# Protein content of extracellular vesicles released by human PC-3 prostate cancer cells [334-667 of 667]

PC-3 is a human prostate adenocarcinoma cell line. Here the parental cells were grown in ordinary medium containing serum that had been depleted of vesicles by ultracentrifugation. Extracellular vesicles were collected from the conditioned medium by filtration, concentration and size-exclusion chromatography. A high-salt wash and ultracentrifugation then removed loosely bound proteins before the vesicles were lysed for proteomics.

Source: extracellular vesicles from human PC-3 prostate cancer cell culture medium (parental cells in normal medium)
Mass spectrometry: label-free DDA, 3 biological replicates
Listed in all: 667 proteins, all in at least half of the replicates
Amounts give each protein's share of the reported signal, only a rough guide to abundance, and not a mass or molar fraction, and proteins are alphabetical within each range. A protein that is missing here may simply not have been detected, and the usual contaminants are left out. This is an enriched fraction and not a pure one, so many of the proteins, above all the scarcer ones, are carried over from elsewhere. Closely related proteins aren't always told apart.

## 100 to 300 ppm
symbol	protein	usual_location
ACTA1/ACTC1/ACTG2/…	Actin, alpha skeletal muscle	cytoplasm and cytoskeleton
ADAM15	Disintegrin and metalloproteinase domain-containing protein 15	endomembrane system and cell junction
AGTRAP	Type-1 angiotensin II receptor-associated protein	endoplasmic reticulum and Golgi
AHCY	Adenosylhomocysteinase	cytoplasm and melanosome
AP2A1/AP2A2	AP-2 complex subunit alpha-1	cell membrane and membrane
AP2B1	AP-2 complex subunit beta	cell membrane and membrane
APRT	Adenine phosphoribosyltransferase	cytoplasm
ARF4	ADP-ribosylation factor 4	Golgi and membrane
ARHGDIA	Rho GDP-dissociation inhibitor 1	cytoplasm
ATP5F1A	ATP synthase F(1) complex subunit alpha, mitochondrial	mitochondrion and cell membrane
ATP5F1B	ATP synthase F(1) complex subunit beta, mitochondrial	mitochondrion
ATP6V0A2	V-type proton ATPase 116 kDa subunit a 2	cell membrane and endosome membrane
ATP6V0D1	V-type proton ATPase subunit d 1	membrane and lysosome
BCAP31	B-cell receptor-associated protein 31	endoplasmic reticulum
C4A/C4B	Complement C4-A	secreted and synapse
CA9	Carbonic anhydrase 9	nucleus and nucleolus
CAB39	Calcium-binding protein 39	cytoplasm
CAND1	Cullin-associated NEDD8-dissociated protein 1	cytoplasm and nucleus
CAPZA1	F-actin-capping protein subunit alpha-1	cytoplasm and cytoskeleton
CCT7	T-complex protein 1 subunit eta	cytoplasm
CD276	CD276 antigen	membrane
CD55	Complement decay-accelerating factor	cell membrane and secreted
CDK1	Cyclin-dependent kinase 1	nucleus and cytoplasm
CHIC2	Cysteine-rich hydrophobic domain-containing protein 2	cell membrane and cytoplasmic vesicle
CHMP1A	Charged multivesicular body protein 1a	cytoplasm and endosome membrane
CHMP1B	Charged multivesicular body protein 1b	cytoplasm and cytosol
CHMP5	Charged multivesicular body protein 5	cytoplasm and cytosol
CHMP6	Charged multivesicular body protein 6	endomembrane system and endosome membrane
CLSTN1	Calsyntenin-1	postsynaptic cell membrane and endoplasmic reticulum
CYFIP1	Cytoplasmic FMR1-interacting protein 1	cytoplasm and perinuclear region
CYRIB	CYFIP-related Rac1 interactor B	membrane and mitochondrion
DHCR24	Delta(24)-sterol reductase	endoplasmic reticulum and Golgi
DNAJA2	DnaJ homolog subfamily A member 2	membrane
DNAJB2	DnaJ homolog subfamily B member 2	cytoplasm and nucleus
DNAJC5	DnaJ homolog subfamily C member 5	cytoplasm and cytosol
DPP4	Dipeptidyl peptidase 4	secreted and cell membrane
EEF1G	Elongation factor 1-gamma	
ENPP4	Bis(5'-adenosyl)-triphosphatase ENPP4	cell membrane
EPHB2	Ephrin type-B receptor 2	cell membrane and cell projection
ERGIC1	Endoplasmic reticulum-Golgi intermediate compartment protein 1	endoplasmic reticulum and Golgi
ERGIC2	Endoplasmic reticulum-Golgi intermediate compartment protein 2	endoplasmic reticulum and Golgi
EVA1B	Protein eva-1 homolog B	membrane
FAM234A	Protein FAM234A	membrane
FKBP1A	Peptidyl-prolyl cis-trans isomerase FKBP1A	cytoplasm and cytosol
FLNA	Filamin-A	cytoplasm and cell cortex
GABARAPL2	Gamma-aminobutyric acid receptor-associated protein-like 2	cytoplasmic vesicle and autophagosome
GIPC1	PDZ domain-containing protein GIPC1	cytoplasm and membrane
GLG1	Golgi apparatus protein 1	Golgi and cytoplasm
GNA13	Guanine nucleotide-binding protein subunit alpha-13	cell membrane and melanosome
GNAI1	Guanine nucleotide-binding protein G(i) subunit alpha-1	nucleus and cytoplasm
GOSR1	Golgi SNAP receptor complex member 1	Golgi
GOT1	Aspartate aminotransferase, cytoplasmic	cytoplasm
GPC1	Glypican-1	cell membrane and endosome
GPRC5B	G-protein coupled receptor family C group 5 member B	cell membrane and cytoplasmic vesicle membrane
GSTP1	Glutathione S-transferase P	cytoplasm and mitochondrion
HGFAC	Hepatocyte growth factor activator serine protease	secreted
HSPH1	Heat shock protein 105 kDa	cytoplasm
IGF2R	Cation-independent mannose-6-phosphate receptor	Golgi and endosome membrane
IGLL5/IGLC3/IGLC2/…	Immunoglobulin lambda-1 light chain	secreted and cell membrane
IMPDH2	Inosine-5'-monophosphate dehydrogenase 2	cytoplasm and nucleus
IPO5	Importin-5	cytoplasm and nucleus
ITM2B	Integral membrane protein 2B	Golgi and cell membrane
KIRREL1	Kin of IRRE-like protein 1	cell membrane
LAMP2	Lysosome-associated membrane glycoprotein 2	lysosome and endosome membrane
LDLR	Low-density lipoprotein receptor	cell membrane and membrane
LGALS1	Galectin-1	secreted and extracellular space
LGALS3	Galectin-3	cytoplasm and nucleus
LIN7C/LIN7A	Protein lin-7 homolog C	cell membrane and basolateral cell membrane
LSR	Lipolysis-stimulated lipoprotein receptor	cell membrane and cell junction
MAL2	Protein MAL2	cell membrane and apical cell membrane
MCAM	Cell surface glycoprotein MUC18	membrane
MDH1	Malate dehydrogenase, cytoplasmic	cytoplasm and cytosol
MITD1	MIT domain-containing protein 1	late endosome membrane and midbody
MOB1A/MOB1B	MOB kinase activator 1A	
MVB12A	Multivesicular body subunit 12A	cytoplasm and nucleus
NDFIP2	NEDD4 family-interacting protein 2	endosome membrane and Golgi
NEDD4L	E3 ubiquitin-protein ligase NEDD4-like	cytoplasm and Golgi
NIBAN2	Protein Niban 2	cytoplasm and cytosol
NRSN2	Neurensin-2	membrane
NT5E	5'-nucleotidase	cell membrane
OCLN	Occludin	cell membrane and cell junction
P4HB	Protein disulfide-isomerase	endoplasmic reticulum and melanosome
PACC1	Proton-activated chloride channel	cell membrane
PAICS	Bifunctional phosphoribosylaminoimidazole carboxylase/phosphoribosylaminoimidazole succinocarboxamide synthetase	
PANX1	Pannexin-1	cell membrane and endoplasmic reticulum
PARK7	Parkinson disease protein 7	cell membrane and cytoplasm
PDCD10	Programmed cell death protein 10	cytoplasm and Golgi
PDIA6	Protein disulfide-isomerase A6	endoplasmic reticulum and cell membrane
PGM1	Phosphoglucomutase-1	cytoplasm
PKP1	Plakophilin-1	cell junction and desmosome
PLAT	Tissue-type plasminogen activator	secreted and extracellular space
PLD3	5'-3' exonuclease PLD3	endoplasmic reticulum and lysosome
PLS3	Plastin-3	cytoplasm
PLSCR3	Phospholipid scramblase 3	mitochondrion and nucleus
PLXNA1	Plexin-A1	cell membrane
PLXNB2	Plexin-B2	cell membrane
PPP1CC	Serine/threonine-protein phosphatase PP1-gamma catalytic subunit	cytoplasm and nucleus
PSMA1	Proteasome subunit alpha type-1	cytoplasm and nucleus
PSMA2	Proteasome subunit alpha type-2	cytoplasm and nucleus
PSMA3	Proteasome subunit alpha type-3	cytoplasm and nucleus
PSMA4	Proteasome subunit alpha type-4	cytoplasm and nucleus
PSMA5	Proteasome subunit alpha type-5	cytoplasm and nucleus
PSMA6	Proteasome subunit alpha type-6	cytoplasm and nucleus
PSMB5	Proteasome subunit beta type-5	cytoplasm and nucleus
PSMB6	Proteasome subunit beta type-6	cytoplasm and nucleus
PSMC1	26S proteasome regulatory subunit 4	cytoplasm and nucleus
PTGS2	Prostaglandin G/H synthase 2	microsome membrane and endoplasmic reticulum
QSOX1	Sulfhydryl oxidase 1	Golgi and secreted
RAB4A	Ras-related protein Rab-4A	membrane and cytoplasm
RAB8A	Ras-related protein Rab-8A	cell membrane and Golgi
RALB	Ras-related protein Ral-B	cell membrane and midbody
RER1	Protein RER1	Golgi
RP2	Protein XRP2	cell membrane and cell projection
RPS6	Small ribosomal subunit protein eS6	cytoplasm and nucleus
RPSA	Small ribosomal subunit protein uS2	cell membrane and cytoplasm
RTN4	Reticulon-4	endoplasmic reticulum and cell membrane
S100A14	Protein S100-A14	cytoplasm
S100A16	Protein S100-A16	nucleus and nucleolus
SCAMP1	Secretory carrier-associated membrane protein 1	Golgi and recycling endosome membrane
SCAMP2	Secretory carrier-associated membrane protein 2	Golgi and recycling endosome membrane
SCAMP4	Secretory carrier-associated membrane protein 4	membrane
SDC2	Syndecan-2	membrane
SERINC3	Serine incorporator 3	cell membrane and Golgi
SIRPA/SIRPB1	Tyrosine-protein phosphatase non-receptor type substrate 1	membrane
SLC19A1	Reduced folate transporter	cell membrane and apical cell membrane
SLC1A4	Neutral amino acid transporter A	membrane and melanosome
SLC29A2	Equilibrative nucleoside transporter 2	apical cell membrane and basolateral cell membrane
SLC35A1	CMP-sialic acid transporter	Golgi
SLC39A10	Zinc transporter ZIP10	cell membrane and apical cell membrane
SLC4A2	Anion exchange protein 2	apical cell membrane and basolateral cell membrane
SLC6A8	Sodium- and chloride-dependent creatine transporter 1	cell membrane and apical cell membrane
SNX17	Sorting nexin-17	cytoplasm and early endosome
SNX3	Sorting nexin-3	early endosome and cytoplasmic vesicle
SPINT2	Kunitz-type protease inhibitor 2	cell membrane and cytoplasm
SRC	Proto-oncogene tyrosine-protein kinase Src	cell membrane and mitochondrion
STAM2	Signal transducing adapter molecule 2	cytoplasm and early endosome membrane
STARD3NL	STARD3 N-terminal-like protein	late endosome membrane
STUB1	E3 ubiquitin-protein ligase CHIP	cytoplasm and nucleus
STX6	Syntaxin-6	Golgi and recycling endosome membrane
STXBP2	Syntaxin-binding protein 2	
SURF4	Surfeit locus protein 4	endoplasmic reticulum and Golgi
TKT	Transketolase	
TLN1	Talin-1	cell projection and ruffle membrane
TM7SF3	Transmembrane 7 superfamily member 3	cell membrane
TM9SF4	Transmembrane 9 superfamily member 4	membrane and Golgi
TMED4	Transmembrane emp24 domain-containing protein 4	endoplasmic reticulum
TMEM165	Putative divalent cation/proton antiporter TMEM165	Golgi
TMEM30A	Cell cycle control protein 50A	membrane and cell membrane
TMEM51	Transmembrane protein 51	membrane
TTN	Titin	cytoplasm and nucleus
TTYH2	Protein tweety homolog 2	cell membrane
TUBB4B/TUBB4A	Tubulin beta-4B chain	cytoplasm and cytoskeleton
VAT1	Synaptic vesicle membrane protein VAT-1 homolog	cytoplasm and mitochondrion
VIM	Vimentin	cytoplasm and cytoskeleton
VPS28	Vacuolar protein sorting-associated protein 28 homolog	cell membrane and late endosome membrane
VPS4B	Vacuolar protein sorting-associated protein 4B	late endosome membrane
YIPF4	Protein YIPF4	Golgi
YWHAH	14-3-3 protein eta	
ZDHHC5	Palmitoyltransferase ZDHHC5	cell membrane and synapse

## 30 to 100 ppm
gene	protein	usual_location
ABCC1	Multidrug resistance-associated protein 1	cell membrane and basolateral cell membrane
ACP2	Lysosomal acid phosphatase	lysosome
ACTR1A	Alpha-centractin	cytoplasm and cytoskeleton
ACTR3	Actin-related protein 3	cytoplasm and cytoskeleton
ADGRL2	Adhesion G protein-coupled receptor L2	postsynaptic cell membrane
AHCYL1/AHCYL2	S-adenosylhomocysteine hydrolase-like protein 1	endoplasmic reticulum and cytoplasm
AHSA1	Activator of 90 kDa heat shock protein ATPase homolog 1	cytoplasm and cytosol
APEH	Acylamino-acid-releasing enzyme	cytoplasm
APH1A	Gamma-secretase subunit APH-1A	endoplasmic reticulum and Golgi
APP	Amyloid-beta precursor protein	cell membrane and membrane
ATP6AP2	Renin receptor	endoplasmic reticulum and lysosome
ATP6V1A	V-type proton ATPase catalytic subunit A	cytoplasm and cytosol
ATP6V1E1	V-type proton ATPase subunit E 1	apical cell membrane and cytoplasmic vesicle
ATP9A	Probable phospholipid-transporting ATPase IIA	early endosome membrane and recycling endosome membrane
AZGP1	Zinc-alpha-2-glycoprotein	secreted
BPNT2	Golgi-resident adenosine 3',5'-bisphosphate 3'-phosphatase	Golgi
CAD	Multifunctional protein CAD	cytoplasm and nucleus
CALCOCO2	Calcium-binding and coiled-coil domain-containing protein 2	cytoplasm and perinuclear region
CANT1	Soluble calcium-activated nucleotidase 1	endoplasmic reticulum and Golgi
CAP1	Adenylyl cyclase-associated protein 1	cell membrane
CAPZA2	F-actin-capping protein subunit alpha-2	
CAPZB	F-actin-capping protein subunit beta	cytoplasm and cytoskeleton
CAT	Catalase	peroxisome
CBR1/CBR3	Carbonyl reductase [NADPH] 1	cytoplasm
CDH2	Cadherin-2	cell membrane and sarcolemma
CHP1	Calcineurin B homologous protein 1	nucleus and cytoplasm
CIB1	Calcium and integrin-binding protein 1	membrane and cell membrane
CKAP4	Cytoskeleton-associated protein 4	endoplasmic reticulum and cell membrane
CKM	Creatine kinase M-type	cytoplasm
CLIC4	Chloride intracellular channel protein 4	cytoplasm and cytoskeleton
CLU	Clusterin	secreted and cytoplasm
COMP	Cartilage oligomeric matrix protein	secreted and extracellular space
CPD	Carboxypeptidase D	cell membrane
CYB561	Transmembrane ascorbate-dependent reductase CYB561	cytoplasmic vesicle and secretory vesicle
DHX9	ATP-dependent RNA helicase A	nucleus and nucleoplasm
DSG2	Desmoglein-2	cell membrane and cell junction
ECE1	Endothelin-converting enzyme 1	cell membrane
EFEMP1	EGF-containing fibulin-like extracellular matrix protein 1	secreted and extracellular space
EFHD2	EF-hand domain-containing protein D2	membrane raft
EIF2S3B/EIF2S3	Eukaryotic translation initiation factor 2 subunit 3B	
EIF3L	Eukaryotic translation initiation factor 3 subunit L	cytoplasm
EPHB4	Ephrin type-B receptor 4	cell membrane
EVA1A	Protein eva-1 homolog A	endoplasmic reticulum and lysosome
FERMT1	Fermitin family homolog 1	cytoplasm and cytoskeleton
FKBP4	Peptidyl-prolyl cis-trans isomerase FKBP4	cytoplasm and cytosol
FLNC	Filamin-C	cytoplasm and membrane
FLVCR1	Choline/ethanolamine transporter FLVCR1	cell membrane and mitochondrion
FSCN1	Fascin	cytoplasm and cytosol
G6PD	Glucose-6-phosphate 1-dehydrogenase	cytoplasm and cytosol
GAA	Lysosomal alpha-glucosidase	lysosome
GOLIM4	Golgi integral membrane protein 4	Golgi and endosome membrane
GPC4	Glypican-4	cell membrane and secreted
HNRNPU	Heterogeneous nuclear ribonucleoprotein U	nucleus and chromosome
HPRT1	Hypoxanthine-guanine phosphoribosyltransferase	cytoplasm
HSPA13	Heat shock 70 kDa protein 13	microsome and endoplasmic reticulum
HYOU1	Hypoxia up-regulated protein 1	endoplasmic reticulum
IL6ST	Interleukin-6 receptor subunit beta	cell membrane and secreted
IQGAP1	Ras GTPase-activating-like protein IQGAP1	cell membrane and nucleus
KCTD12	BTB/POZ domain-containing protein KCTD12	presynaptic cell membrane and postsynaptic cell membrane
KRT18	Keratin, type I cytoskeletal 18	nucleus and cytoplasm
KRT19	Keratin, type I cytoskeletal 19	
KRT8	Keratin, type II cytoskeletal 8	cytoplasm and nucleus
LAMA3	Laminin subunit alpha-3	secreted and extracellular space
LAMTOR1	Ragulator complex protein LAMTOR1	lysosome and late endosome membrane
LHFPL2	LHFPL tetraspan subfamily member 2 protein	membrane
LNPEP	Leucyl-cystinyl aminopeptidase	cell membrane and secreted
LPAR1	Lysophosphatidic acid receptor 1	cell surface and cell membrane
LRRC57	Leucine-rich repeat-containing protein 57	membrane
LRRC8A	Volume-regulated anion channel subunit LRRC8A	cell membrane and lysosome
LSS	Lanosterol synthase	endoplasmic reticulum
LYN	Tyrosine-protein kinase Lyn	cell membrane and nucleus
M6PR	Cation-dependent mannose-6-phosphate receptor	lysosome
MAN1A1	Mannosyl-oligosaccharide 1,2-alpha-mannosidase IA	Golgi
MBLAC2	Acyl-coenzyme A thioesterase MBLAC2	endoplasmic reticulum and cell membrane
MDM2	E3 ubiquitin-protein ligase Mdm2	nucleus and nucleoplasm
MGRN1	E3 ubiquitin-protein ligase MGRN1	early endosome and cytoplasm
MTHFD1	C-1-tetrahydrofolate synthase, cytoplasmic	cytoplasm
MVB12B	Multivesicular body subunit 12B	endosome and late endosome membrane
MYL6/MYL6B	Myosin light polypeptide 6	
MYO1C	Unconventional myosin-Ic	cytoplasm and nucleus
NAPA	Alpha-soluble NSF attachment protein	cell membrane
NECTIN2	Nectin-2	cell membrane
NME1	Nucleoside diphosphate kinase A	cytoplasm and nucleus
NSFL1C	NSFL1 cofactor p47	nucleus and Golgi
ORAI1	Calcium release-activated calcium channel protein 1	cell membrane and basolateral cell membrane
PABPC1/PABPC4/PABPC3	Polyadenylate-binding protein 1	cytoplasm and stress granule
PGD	6-phosphogluconate dehydrogenase, decarboxylating	cytoplasm
PGRMC1	Membrane-associated progesterone receptor component 1	microsome membrane and smooth endoplasmic reticulum membrane
PHGDH	D-3-phosphoglycerate dehydrogenase	
PLAUR	Urokinase plasminogen activator surface receptor	cell membrane and cell projection
PLIN3	Perilipin-3	lipid droplet and endosome membrane
PLOD2	Procollagen-lysine,2-oxoglutarate 5-dioxygenase 2	rough endoplasmic reticulum membrane
PODXL	Podocalyxin	apical cell membrane and cell projection
PPP2CA/PPP2CB	Serine/threonine-protein phosphatase 2A catalytic subunit alpha isoform	cytoplasm and nucleus
PSMB1	Proteasome subunit beta type-1	cytoplasm and nucleus
PSMB2	Proteasome subunit beta type-2	cytoplasm and nucleus
PSMB3	Proteasome subunit beta type-3	cytoplasm and nucleus
PSMB4	Proteasome subunit beta type-4	cytoplasm and nucleus
PSMC5	26S proteasome regulatory subunit 8	cytoplasm and nucleus
PSMD3	26S proteasome non-ATPase regulatory subunit 3	
PTPN23	Tyrosine-protein phosphatase non-receptor type 23	nucleus and cytoplasm
RAB22A/RAB31	Ras-related protein Rab-22A	endosome membrane and cell membrane
RAB8B	Ras-related protein Rab-8B	cell membrane and cytoplasmic vesicle
RABAC1	Prenylated Rab acceptor protein 1	cell membrane and cytoplasm
RACK1	Small ribosomal subunit protein RACK1	cell membrane and cytoplasm
RHOF	Rho-related GTP-binding protein RhoF	cell membrane and cytoplasm
RPL18	Large ribosomal subunit protein eL18	cytoplasm and cytosol
RPL4	Large ribosomal subunit protein uL4	cytoplasm
RPL7	Large ribosomal subunit protein uL30	cytoplasm
RPLP0/RPLP0P6	Large ribosomal subunit protein uL10	nucleus and cytoplasm
RPS16	Small ribosomal subunit protein uS9	cytoplasm and nucleus
RPS26/RPS26P11	Small ribosomal subunit protein eS26	cytoplasm and cytosol
RPS3	Small ribosomal subunit protein uS3	cytoplasm and nucleus
RPS8	Small ribosomal subunit protein eS8	cytoplasm and membrane
RSU1	Ras suppressor protein 1	
RUVBL1	RuvB-like 1	nucleus and nucleoplasm
RUVBL2	RuvB-like 2	nucleus and nucleoplasm
SAR1A/SAR1B	Small COPII coat GTPase SAR1A	endoplasmic reticulum and Golgi
SEC22B	Vesicle-trafficking protein SEC22b	endoplasmic reticulum and Golgi
SEC23B	Protein transport protein Sec23B	cytoplasmic vesicle and copii-coated vesicle membrane
SEC61A1/SEC61A2	Protein transport protein Sec61 subunit alpha isoform 1	endoplasmic reticulum
SEMA7A	Semaphorin-7A	cell membrane
SLC12A4/SLC12A6	Solute carrier family 12 member 4	cell membrane
SLC16A7	Monocarboxylate transporter 2	cell membrane and basolateral cell membrane
SLC1A3	Excitatory amino acid transporter 1	cell membrane
SLC23A2	Solute carrier family 23 member 2	cell membrane
SLC5A6	Sodium-dependent multivitamin transporter	cell membrane and apical cell membrane
SPNS1	Protein spinster homolog 1	lysosome and mitochondrion
SPRY2	Protein sprouty homolog 2	cytoplasm and cytoskeleton
ST13P4/ST13/ST13P5	Putative protein FAM10A4	cytoplasm
STX3	Syntaxin-3	apical cell membrane and nucleus
STXBP3	Syntaxin-binding protein 3	cytoplasm and cytosol
TALDO1	Transaldolase	nucleus and cytoplasm
TARS1	Threonine--tRNA ligase 1, cytoplasmic	cytoplasm
TAX1BP1	Tax1-binding protein 1	cytoplasm and mitochondrion
THBS4	Thrombospondin-4	endoplasmic reticulum and sarcoplasmic reticulum
TJP1	Tight junction protein 1	cell membrane and cell junction
TM9SF1	Transmembrane 9 superfamily member 1	lysosome and cytoplasmic vesicle
TM9SF3	Transmembrane 9 superfamily member 3	membrane
TMBIM1	Protein lifeguard 3	membrane and lysosome
TMED7	Transmembrane emp24 domain-containing protein 7	endoplasmic reticulum and Golgi
TMEM248	Transmembrane protein 248	membrane
TMEM87A	Transmembrane protein 87A	cell membrane and Golgi
TNFRSF10A	Tumor necrosis factor receptor superfamily member 10A	cell membrane and membrane raft
TNFRSF21	Tumor necrosis factor receptor superfamily member 21	cell membrane
TSPAN15	Tetraspanin-15	cell membrane and late endosome membrane
TSPAN9	Tetraspanin-9	membrane
TXNRD1	Thioredoxin reductase 1, cytoplasmic	cytoplasm and nucleus
UBTD1/UBTD2	Ubiquitin domain-containing protein 1	
VARS1	Valine--tRNA ligase	
VPS35	Vacuolar protein sorting-associated protein 35	cytoplasm and membrane
VTA1	Vacuolar protein sorting-associated protein VTA1 homolog	cytoplasm and endosome membrane
WDR1	WD repeat-containing protein 1	cytoplasm and cytoskeleton
YES1	Tyrosine-protein kinase Yes	cell membrane and cytoplasm

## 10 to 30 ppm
symbol	protein_name	usual_location
ACOT7	Cytosolic acyl coenzyme A thioester hydrolase	cytoplasm and cytosol
ADIPOR1	Adiponectin receptor protein 1	cell membrane
ALDOC	Fructose-bisphosphate aldolase C	
ARF6	ADP-ribosylation factor 6	cytoplasm and cytosol
AXL	Tyrosine-protein kinase receptor UFO	cell membrane
BLVRB	Flavin reductase (NADPH)	cytoplasm
CORO1C	Coronin-1C	cell membrane and cell projection
CSNK2A3/CSNK2A1	Casein kinase II subunit alpha 3	
DAG1	Dystroglycan 1	secreted and extracellular space
FLNB	Filamin-B	cytoplasm and cell cortex
GFPT1	Glutamine--fructose-6-phosphate aminotransferase [isomerizing] 1	
HSPA4	Heat shock 70 kDa protein 4	cytoplasm
MAP4K4/MINK1/TNIK	Mitogen-activated protein kinase kinase kinase kinase 4	cytoplasm
ORMDL2/ORMDL1/ORMDL3	ORM1-like protein 2	endoplasmic reticulum
PLOD3	Multifunctional procollagen lysine hydroxylase and glycosyltransferase LH3	rough endoplasmic reticulum and endoplasmic reticulum
RAB6D/RAB6C	Ras-related protein Rab-6D	
RPN1	Dolichyl-diphosphooligosaccharide--protein glycosyltransferase subunit 1	endoplasmic reticulum and melanosome
SCRIB	Protein scribble homolog	cell membrane and cell junction
SERPINH1	Serpin H1	endoplasmic reticulum
SPAST	Spastin	membrane and endoplasmic reticulum
TOM1	Target of Myb1 membrane trafficking protein	cytoplasm and endosome membrane